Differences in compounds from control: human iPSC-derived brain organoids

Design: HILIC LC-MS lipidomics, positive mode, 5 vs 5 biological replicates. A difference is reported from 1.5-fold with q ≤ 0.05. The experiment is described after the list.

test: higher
- TG 56:2	4.4x, 5/5 agree
- TG 54:1	4.1x, 5/5 agree
- TG 56:1	3.9x, 5/5 agree
- TG 56:3	3.3x, 5/5 agree
- TG 54:2	3x, 5/5 agree
- TG 52:0	2.9x, 5/5 agree
- TG 58:3	2.8x, 5/5 agree
- TG 52:1	2.8x, 5/5 agree
- LPC O-20:3	2.8x, 5/5 agree
- LPC 22:5	2.7x, 5/5 agree
- TG 58:4	2.7x, 5/5 agree
- TG 50:0	2.7x, 5/5 agree
- TG 54:3	2.4x, 5/5 agree
- TG 58:7	2.4x, 5/5 agree
- TG 52:2	2.4x, 5/5 agree
- TG 58:2	2.4x, 5/5 agree
- TG 58:6	2.3x, 5/5 agree
- TG 50:1	2.2x, 5/5 agree
- LPC O-18:2	2.2x, 5/5 agree
- TG 48:1	2.1x, 5/5 agree
- TG 54:4	2x, 5/5 agree
- TG 56:7	2x, 5/5 agree
- DG 34:1	2x, 5/5 agree
- TG 56:4	1.9x, 5/5 agree
- TG 50:2	1.9x, 5/5 agree
- TG 48:0	1.9x, 5/5 agree
- TG 56:6	1.8x, 5/5 agree
- TG 58:8	1.8x, 5/5 agree
- LPC 14:0	1.8x, 5/5 agree
- TG 58:5	1.8x, 5/5 agree
- TG 52:3	1.8x, 5/5 agree
- DG 36:2	1.6x, 5/5 agree
- PC 40:2	1.5x, 5/5 agree

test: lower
- SM 18:1;O2/18:0	2.4x, 5/5 agree
- PC O-28:0	2.4x, 5/5 agree

The comparison: PTEN and TP53 knockout vs wild type, both 1 month old. CRISPR/Cas9 was used to disrupt the tumour suppressors PTEN and TP53 in human iPSCs. Brain organoids grown from these cells model early stages of glioblastoma-like tumour formation. PTEN loss activates PI3K–AKT signalling, and TP53 loss removes a key checkpoint for DNA damage and cell stress. One-month-old knockout organoids were compared with wild-type organoids by positive-mode LC-MS lipidomics.

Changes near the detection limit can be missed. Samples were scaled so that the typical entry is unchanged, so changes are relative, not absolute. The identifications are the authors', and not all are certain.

Most increases are triacylglycerols, led by low-unsaturation long-chain species such as TG 56:2, TG 54:1 and TG 56:1. A few lysophosphatidylcholines and DG 34:1 also rise, while SM 18:1;O2/18:0 and PC O-28:0 fall. Similar shifts are seen in the other knockout lines that share PTEN and TP53 loss, so this looks like a common feature of that background.